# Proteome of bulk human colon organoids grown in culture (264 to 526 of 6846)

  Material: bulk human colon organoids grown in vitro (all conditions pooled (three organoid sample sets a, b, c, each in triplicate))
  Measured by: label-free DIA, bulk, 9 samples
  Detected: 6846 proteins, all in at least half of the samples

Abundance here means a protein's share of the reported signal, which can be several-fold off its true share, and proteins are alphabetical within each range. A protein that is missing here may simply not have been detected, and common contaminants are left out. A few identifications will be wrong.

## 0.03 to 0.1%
  ACAT2 (Acetyl-CoA acetyltransferase, cytosolic) [Q9BWD1]
  ACP1 (Low molecular weight phosphotyrosine protein phosphatase) [P24666]
  ACY1 (Aminoacylase-1) [Q03154]
  ADH5 (Alcohol dehydrogenase class-3) [P11766]
  AHCY (Adenosylhomocysteinase) [P23526]
  AK2 (Adenylate kinase 2, mitochondrial) [P54819]
  AKR1B10 (Aldo-keto reductase family 1 member B10) [O60218]
  AKR1C3 (Aldo-keto reductase family 1 member C3) [P42330]
  ALYREF (THO complex subunit 4) [Q86V81]
  ANXA5 (Annexin A5) [P08758]
  ARF1 (ADP-ribosylation factor 1) [P84077]
  ARHGDIA (Rho GDP-dissociation inhibitor 1) [P52565]
  ARPC3 (Actin-related protein 2/3 complex subunit 3) [O15145]
  ATOX1 (Copper transport protein ATOX1) [O00244]
  ATP1B1 (Sodium/potassium-transporting ATPase subunit beta-1) [P05026]
  ATP5F1A (ATP synthase F(1) complex subunit alpha, mitochondrial) [P25705]
  ATP5ME (ATP synthase F(0) complex subunit e, mitochondrial) [P56385]
  B2M (Beta-2-microglobulin) [P61769]
  BOLA2 (BolA-like protein 2) [Q9H3K6]
  CANX (Calnexin) [P27824]
  CAP1 (Adenylyl cyclase-associated protein 1) [Q01518]
  CAPZB (F-actin-capping protein subunit beta) [P47756]
  CARHSP1 (Calcium-regulated heat-stable protein 1) [Q9Y2V2]
  CEACAM1 (Cell adhesion molecule CEACAM1) [P13688]
  CES2 (Cocaine esterase) [O00748]
  CGN (Cingulin) [Q9P2M7]
  CHGA (Chromogranin-A) [P10645]
  CMC1 (COX assembly mitochondrial protein homolog) [Q7Z7K0]
  COL1A2 (Collagen alpha-2(I) chain) [P08123]
  COX4I1 (Cytochrome c oxidase subunit 4 isoform 1, mitochondrial) [P13073]
  COX7A2 (Cytochrome c oxidase subunit 7A2, mitochondrial) [P14406]
  CTSC (Dipeptidyl peptidase 1) [P53634]
  CTSZ (Cathepsin Z) [Q9UBR2]
  CUTA (Protein CutA) [O60888]
  DCTPP1 (dCTP pyrophosphatase 1) [Q9H773]
  DPP4 (Dipeptidyl peptidase 4) [P27487]
  DSC2 (Desmocollin-2) [Q02487]
  DYNLL1 (Dynein light chain 1, cytoplasmic) [P63167]
  EDF1 (Endothelial differentiation-related factor 1) [O60869]
  EEF1G (Elongation factor 1-gamma) [P26641]
  EFHD2 (EF-hand domain-containing protein D2) [Q96C19]
  EIF3J (Eukaryotic translation initiation factor 3 subunit J) [O75822]
  EIF4H (Eukaryotic translation initiation factor 4H) [Q15056]
  EIF6 (Eukaryotic translation initiation factor 6) [P56537]
  ERH (Enhancer of rudimentary homolog) [P84090]
  ERO1A (ERO1-like protein alpha) [Q96HE7]
  ERP44 (Endoplasmic reticulum resident protein 44) [Q9BS26]
  ETHE1 (Persulfide dioxygenase ETHE1, mitochondrial) [O95571]
  FASN (Fatty acid synthase) [P49327]
  FDPS (Farnesyl pyrophosphate synthase) [P14324]
  G3BP1 (Ras GTPase-activating protein-binding protein 1) [Q13283]
  GMDS (GDP-mannose 4,6 dehydratase) [O60547]
  GNG12 (Guanine nucleotide-binding protein G(I)/G(S)/G(O) subunit gamma-12) [Q9UBI6]
  GOT1 (Aspartate aminotransferase, cytoplasmic) [P17174]
  GSKIP (GSK3B-interacting protein) [Q9P0R6]
  GUCA2A (Guanylin) [Q02747]
  H1-0 (Histone H1.0) [P07305]
  HEXB (Beta-hexosaminidase subunit beta) [P07686]
  HMGB2 (High mobility group protein B2) [P26583]
  HNRNPF (Heterogeneous nuclear ribonucleoprotein F) [P52597]
  HSPG2 (Basement membrane-specific heparan sulfate proteoglycan core protein) [P98160]
  ITGA6 (Integrin alpha-6) [P23229]
  ITGB6 (Integrin beta-6) [P18564]
  JPT2 (Jupiter microtubule associated homolog 2) [Q9H910]
  KHDRBS1 (KH domain-containing, RNA-binding, signal transduction-associated protein 1) [Q07666]
  KHSRP (Far upstream element-binding protein 2) [Q92945]
  LMNB2 (Lamin-B2) [Q03252]
  LMO7 (LIM domain only protein 7) [Q8WWI1]
  LRPAP1 (Alpha-2-macroglobulin receptor-associated protein) [P30533]
  LSM3 (U6 snRNA-associated Sm-like protein LSm3) [P62310]
  LSM7 (U6 snRNA-associated Sm-like protein LSm7) [Q9UK45]
  LSM8 (U6 snRNA-associated Sm-like protein LSm8) [O95777]
  LUZP1 (Leucine zipper protein 1) [Q86V48]
  MANF (Mesencephalic astrocyte-derived neurotrophic factor) [P55145]
  MDH2 (Malate dehydrogenase, mitochondrial) [P40926]
  MIEN1 (Migration and invasion enhancer 1) [Q9BRT3]
  MIF (Macrophage migration inhibitory factor) [P14174]
  MTPN (Myotrophin) [P58546]
  MUC17 (Mucin-17) [Q685J3]
  NAP1L4 (Nucleosome assembly protein 1-like 4) [Q99733]
  NQO1 (NAD(P)H dehydrogenase [quinone] 1) [P15559]
  NUCKS1 (Nuclear ubiquitous casein and cyclin-dependent kinase substrate 1) [Q9H1E3]
  NUDT5 (ADP-sugar pyrophosphatase) [Q9UKK9]
  NUTF2 (Nuclear transport factor 2) [P61970]
  P4HA1 (Prolyl 4-hydroxylase subunit alpha-1) [P13674]
  PDCD6IP (Programmed cell death 6-interacting protein) [Q8WUM4]
  PFDN2 (Prefoldin subunit 2) [Q9UHV9]
  PGAM1 (Phosphoglycerate mutase 1) [P18669]
  PLCH1 (1-phosphatidylinositol 4,5-bisphosphate phosphodiesterase eta-1) [Q4KWH8]
  PLEC (Plectin) [Q15149]
  PPP1R1B (Protein phosphatase 1 regulatory subunit 1B) [Q9UD71]
  PRDX3 (Thioredoxin-dependent peroxide reductase, mitochondrial) [P30048]
  PSAP (Prosaposin) [P07602]
  PSMA1 (Proteasome subunit alpha type-1) [P25786]
  PSMA5 (Proteasome subunit alpha type-5) [P28066]
  PTMS (Parathymosin) [P20962]
  PYGB (Glycogen phosphorylase, brain form) [P11216]
  PYM1 (Partner of Y14 and mago) [Q9BRP8]
  RBBP7 (Histone-binding protein RBBP7) [Q16576]
  RBM8A (RNA-binding protein 8A) [Q9Y5S9]
  RCN1 (Reticulocalbin-1) [Q15293]
  RPL17 (Large ribosomal subunit protein uL22) [P18621]
  RPL27A (Large ribosomal subunit protein uL15) [P46776]
  RPL31 (Large ribosomal subunit protein eL31) [P62899]
  RPL7 (Large ribosomal subunit protein uL30) [P18124]
  RPL8 (Large ribosomal subunit protein uL2) [P62917]
  RPL9 (Large ribosomal subunit protein uL6) [P32969]
  RPS19 (Small ribosomal subunit protein eS19) [P39019]
  RPS25 (Small ribosomal subunit protein eS25) [P62851]
  RPS28 (Small ribosomal subunit protein eS28) [P62857]
  RPS8 (Small ribosomal subunit protein eS8) [P62241]
  RPSA (Small ribosomal subunit protein uS2) [P08865]
  RTN4 (Reticulon-4) [Q9NQC3]
  S100A16 (Protein S100-A16) [Q96FQ6]
  SARNP (SAP domain-containing ribonucleoprotein) [P82979]
  SDCBP2 (Syntenin-2) [Q9H190]
  SF3B2 (Splicing factor 3B subunit 2) [Q13435]
  SH3GL1 (Endophilin-A2) [Q99961]
  SH3KBP1 (SH3 domain-containing kinase-binding protein 1) [Q96B97]
  SNRNP70 (U1 small nuclear ribonucleoprotein 70 kDa) [P08621]
  SRSF1 (Serine/arginine-rich splicing factor 1) [Q07955]
  SRSF2 (Serine/arginine-rich splicing factor 2) [Q01130]
  SRSF6 (Serine/arginine-rich splicing factor 6) [Q13247]
  SRSF9 (Serine/arginine-rich splicing factor 9) [Q13242]
  SSBP1 (Single-stranded DNA-binding protein, mitochondrial) [Q04837]
  SUMO2 (Small ubiquitin-related modifier 2) [P61956]
  TALDO1 (Transaldolase) [P37837]
  TFF3 (Trefoil factor 3) [Q07654]
  TMOD3 (Tropomodulin-3) [Q9NYL9]
  TPD52L2 (Tumor protein D54) [O43399]
  TPM2 (Tropomyosin beta chain) [P07951]
  TRAP1 (Heat shock protein 75 kDa, mitochondrial) [Q12931]
  TSTD1 (Thiosulfate:glutathione sulfurtransferase) [Q8NFU3]
  TXNRD1 (Thioredoxin reductase 1, cytoplasmic) [Q16881]
  UBE2N (Ubiquitin-conjugating enzyme E2 N) [P61088]
  UCHL3 (Ubiquitin carboxyl-terminal hydrolase isozyme L3) [P15374]
  UFM1 (Ubiquitin-fold modifier 1) [P61960]
  UGDH (UDP-glucose 6-dehydrogenase) [O60701]
  UGP2 (UTP--glucose-1-phosphate uridylyltransferase) [Q16851]
  UQCRB (Cytochrome b-c1 complex subunit 7) [P14927]
  VCP (Transitional endoplasmic reticulum ATPase) [P55072]
  VDAC1 (Non-selective voltage-gated ion channel VDAC1) [P21796]
  VIL1 (Villin-1) [P09327]
  VPS4B (Vacuolar protein sorting-associated protein 4B) [O75351]
  YBX1 (Y-box-binding protein 1) [P67809]
  YWHAQ (14-3-3 protein theta) [P27348]

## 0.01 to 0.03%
  ACTG2 (Actin, gamma-enteric smooth muscle) [P63267]
  ACTR2 (Actin-related protein 2) [P61160]
  AK1 (Adenylate kinase isoenzyme 1) [P00568]
  ALDH2 (Aldehyde dehydrogenase, mitochondrial) [P05091]
  AOC1 (Diamine oxidase [copper-containing]) [P19801]
  APRT (Adenine phosphoribosyltransferase) [P07741]
  ARPC4 (Actin-related protein 2/3 complex subunit 4) [P59998]
  ARPC5 (Actin-related protein 2/3 complex subunit 5) [O15511]
  ATP6V1G1 (V-type proton ATPase subunit G 1) [O75348]
  BTF3 (Transcription factor BTF3) [P20290]
  BTF3L4 (Transcription factor BTF3 homolog 4) [Q96K17]
  CALML4 (Calmodulin-like protein 4) [Q96GE6]
  CAPG (Macrophage-capping protein) [P40121]
  CAPNS1 (Calpain small subunit 1) [P04632]
  CAT (Catalase) [P04040]
  CCT2 (T-complex protein 1 subunit beta) [P78371]
  CCT5 (T-complex protein 1 subunit epsilon) [P48643]
  CCT8 (T-complex protein 1 subunit theta) [P50990]
  CD63 (CD63 antigen) [P08962]
  CLCA1 (Calcium-activated chloride channel regulator 1) [A8K7I4]
  CLINT1 (Clathrin interactor 1) [Q14677]
  COA6 (Cytochrome c oxidase assembly factor 6 homolog) [Q5JTJ3]
  COX17 (Cytochrome c oxidase copper chaperone) [Q14061]
  CSRP1 (Cysteine and glycine-rich protein 1) [P21291]
  CTSB (Cathepsin B) [P07858]
  DAP (Death-associated protein 1) [P51397]
  DDAH2 (Putative hydrolase DDAH2) [O95865]
  DLST (Dihydrolipoyllysine-residue succinyltransferase component of 2-oxoglutarate dehydrogenase complex, mitochondrial) [P36957]
  DNPH1 (5-hydroxymethyl-dUMP N-hydrolase) [O43598]
  EIF1 (Eukaryotic translation initiation factor 1) [P41567]
  EIF4A1 (Eukaryotic initiation factor 4A-I) [P60842]
  EPS8L3 (Epidermal growth factor receptor kinase substrate 8-like protein 3) [Q8TE67]
  FBP1 (Fructose-1,6-bisphosphatase 1) [P09467]
  FDX1 (Adrenodoxin, mitochondrial) [P10109]
  FKBP2 (Peptidyl-prolyl cis-trans isomerase FKBP2) [P26885]
  GANAB (Neutral alpha-glucosidase AB) [Q14697]
  GATC (Glutamyl-tRNA(Gln) amidotransferase subunit C, mitochondrial) [O43716]
  GDI2 (Rab GDP dissociation inhibitor beta) [P50395]
  GLOD4 (Glyoxalase domain-containing protein 4) [Q9HC38]
  GMFB (Glia maturation factor beta) [P60983]
  GPRC5A (Retinoic acid-induced protein 3) [Q8NFJ5]
  GPX2 (Glutathione peroxidase 2) [P18283]
  GSTO1 (Glutathione S-transferase omega-1) [P78417]
  H3-7 (Histone H3-7) [Q5TEC6]
  HADH (Hydroxyacyl-coenzyme A dehydrogenase, mitochondrial) [Q16836]
  HEBP2 (Heme-binding protein 2) [Q9Y5Z4]
  HLA-A (HLA class I histocompatibility antigen, A alpha chain) [P04439]
  HPGD (15-hydroxyprostaglandin dehydrogenase [NAD(+)]) [P15428]
  HSP90AB4P (Putative heat shock protein HSP 90-beta 4) [Q58FF6]
  ITGB1 (Integrin beta-1) [P05556]
  JPT1 (Jupiter microtubule associated homolog 1) [Q9UK76]
  LAMP1 (Lysosome-associated membrane glycoprotein 1) [P11279]
  LAMP2 (Lysosome-associated membrane glycoprotein 2) [P13473]
  LAMTOR5 (Ragulator complex protein LAMTOR5) [O43504]
  LBR (Delta(14)-sterol reductase LBR) [Q14739]
  LPP (Lipoma-preferred partner) [Q93052]
  MARCKSL1 (MARCKS-related protein) [P49006]
  MUC1 (Mucin-1) [P15941]
  MVP (Major vault protein) [Q14764]
  MYCBP (c-Myc-binding protein) [Q99417]
  MYDGF (Myeloid-derived growth factor) [Q969H8]
  NANS (N-acetylneuraminate-9-phosphate synthase) [Q9NR45]
  NDUFS6 (NADH dehydrogenase [ubiquinone] iron-sulfur protein 6, mitochondrial) [O75380]
  NEDD8 (Ubiquitin-like protein NEDD8) [Q15843]
  NFU1 (NFU1 iron-sulfur cluster scaffold homolog, mitochondrial) [Q9UMS0]
  NME2 (Nucleoside diphosphate kinase B) [P22392]
  NMES1 (Normal mucosa of esophagus-specific gene 1 protein) [Q9C002]
  NT5E (5'-nucleotidase) [P21589]
  NUCB1 (Nucleobindin-1) [Q02818]
  PACSIN2 (Protein kinase C and casein kinase substrate in neurons protein 2) [Q9UNF0]
  PBDC1 (Protein PBDC1) [Q9BVG4]
  PCNP (PEST proteolytic signal-containing nuclear protein) [Q8WW12]
  PFDN6 (Prefoldin subunit 6) [O15212]
  PGD (6-phosphogluconate dehydrogenase, decarboxylating) [P52209]
  PHB1 (Prohibitin 1) [P35232]
  PRR15L (Proline-rich protein 15-like protein) [Q9BU68]
  PSMA4 (Proteasome subunit alpha type-4) [P25789]
  PSMD9 (26S proteasome non-ATPase regulatory subunit 9) [O00233]
  RAB11B (Ras-related protein Rab-11B) [Q15907]
  RACK1 (Small ribosomal subunit protein RACK1) [P63244]
  RBMX (RNA-binding motif protein, X chromosome) [P38159]
  RCN2 (Reticulocalbin-2) [Q14257]
  RNASET2 (Ribonuclease T2) [O00584]
  RPE (Ribulose-phosphate 3-epimerase) [Q96AT9]
  RPL22 (Large ribosomal subunit protein eL22) [P35268]
  RPL38 (Large ribosomal subunit protein eL38) [P63173]
  RPL4 (Large ribosomal subunit protein uL4) [P36578]
  RPL5 (Large ribosomal subunit protein uL18) [P46777]
  RPLP0 (Large ribosomal subunit protein uL10) [P05388]
  RPS15 (Small ribosomal subunit protein uS19) [P62841]
  RPS2 (Small ribosomal subunit protein uS5) [P15880]
  RPS20 (Small ribosomal subunit protein uS10) [P60866]
  RPS3 (Small ribosomal subunit protein uS3) [P23396]
  RPS3A (Small ribosomal subunit protein eS1) [P61247]
  SDCBP (Syntenin-1) [O00560]
  SDF4 (45 kDa calcium-binding protein) [Q9BRK5]
  SERPINB1 (Leukocyte elastase inhibitor) [P30740]
  SERPINB6 (Serpin B6) [P35237]
  SFPQ (Splicing factor, proline- and glutamine-rich) [P23246]
  SKP1 (S-phase kinase-associated protein 1) [P63208]
  SNRPD2 (Small nuclear ribonucleoprotein Sm D2) [P62316]
  SOD3 (Extracellular superoxide dismutase [Cu-Zn]) [P08294]
  SPTBN1 (Spectrin beta chain, non-erythrocytic 1) [Q01082]
  SRSF7 (Serine/arginine-rich splicing factor 7) [Q16629]
  SUB1 (Activated RNA polymerase II transcriptional coactivator p15) [P53999]
  SYAP1 (Synapse-associated protein 1) [Q96A49]
  TANGO2 (Transport and Golgi organization protein 2 homolog) [Q6ICL3]
  TAX1BP3 (Tax1-binding protein 3) [O14907]
  TJP2 (Tight junction protein 2) [Q9UDY2]
  TNKS1BP1 (182 kDa tankyrase-1-binding protein) [Q9C0C2]
  UBE2L3 (Ubiquitin-conjugating enzyme E2 L3) [P68036]
  UBE2V2 (Ubiquitin-conjugating enzyme E2 variant 2) [Q15819]
  UBQLN1 (Ubiquilin-1) [Q9UMX0]
  VCL (Vinculin) [P18206]
  VDAC2 (Non-selective voltage-gated ion channel VDAC2) [P45880]
  ZG16 (Zymogen granule membrane protein 16) [O60844]
  ZYX (Zyxin) [Q15942]